Title: 6-Phosphogluconolactone

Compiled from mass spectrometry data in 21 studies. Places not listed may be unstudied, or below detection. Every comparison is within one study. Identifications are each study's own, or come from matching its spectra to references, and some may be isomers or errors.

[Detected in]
* blood plasma (Homo sapiens); 2 studies
* A375 cells (Homo sapiens); 2 studies
* liver (Mus musculus); 2 studies
* spleen (Mus musculus); 2 studies
* bone marrow-derived macrophages (Mus musculus); 2 studies
* cultured cells (Saccharomyces cerevisiae); 2 studies
* larva (Danio rerio); 1 study
* HOG cells (Homo sapiens); 1 study
* neutrophils (Homo sapiens); 1 study
* MIA PaCa-2 cells (Homo sapiens); 1 study
* A375-VR cells (Homo sapiens); 1 study
* A-498 cells (Homo sapiens); 1 study
* UMRC-2 cells (Homo sapiens); 1 study
* UMRC-6 cells (Homo sapiens); 1 study
* red blood cells (Mus musculus); 1 study
* heart (Mus musculus); 1 study
* colon (Mus musculus); 1 study
* lung (Mus musculus); 1 study
* skeletal muscle (tibialis anterior) (Mus musculus); 1 study
* skeletal muscle (upper arm) (Mus musculus); 1 study
* cerebral cortex (Mus musculus); 1 study
* bone marrow-derived macrophages (Mus musculus with Escherichia coli); 1 study
* astrocytes (Mus musculus); 1 study
* liver (Rattus norvegicus); 1 study
* adult female worms (Schistosoma mansoni); 1 study
* feces (microbial community with Mus musculus); 1 study

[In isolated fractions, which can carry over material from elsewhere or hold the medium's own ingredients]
* cardiac fibroblasts, culture medium (Homo sapiens); 1 study

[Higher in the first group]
* IDH1 R132H vs empty vector, both with DMSO [human HOG oligodendroglioma cells expressing IDH1 R132H vs human HOG oligodendroglioma cells expressing empty vector]: 1.6-fold (n=8)
* pregnancy day 11-13 vs nulliparous [liver of female rats]: 1.7-fold (n=4)
* pregnancy day 18-20 vs nulliparous [liver of female rats]: 2.1-fold (n=6)
* lactation day 10 vs nulliparous [liver of female rats]: 2.1-fold (n=5)
* 7 Gy irradiation vs not irradiated, both saline-infused [spleen of mice]: 4.1-fold (n=4)
* 8 Gy irradiation vs not irradiated, both saline-infused [spleen of mice]: 4.4-fold (n=4)
* 11 Gy irradiation vs not irradiated, both saline-infused [spleen of mice]: 3.6-fold (n=4)
* 11 Gy irradiation vs not irradiated, both iron-infused [spleen of mice]: 3.5-fold (n=5)

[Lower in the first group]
* ranolazine vs no ranolazine in vemurafenib-resistant cells [human A375 melanoma cells]: 22-fold (n=4)
* 11 Gy irradiation vs not irradiated, both after saline infusion [stool of mice]: 49-fold (n=4)
* 7 Gy irradiation vs not irradiated, both after iron dextran infusion [stool of mice]: 6.6-fold (n=5)
* 10 Gy irradiation vs not irradiated, both after iron dextran infusion [stool of mice]: 11-fold (n=5)
* BAY 2402234 vs DMSO, in empty-vector cells [human HOG oligodendroglioma cells expressing empty vector]: 1.7-fold (n=8)
* BAY 2402234 vs DMSO, in IDH1 R132H cells [human HOG oligodendroglioma cells expressing IDH1 R132H]: 1.7-fold (n=8)
* involution day 8 vs lactation day 10 [liver of female rats]: 1.8-fold (n=5)
* involution day 10 vs lactation day 10 [liver of female rats]: 2.2-fold (n=4)
* beta-thalassemia model vs wild type [liver of aged mice vs liver of aged C57BL/6 mice]: 2.9-fold (n=9)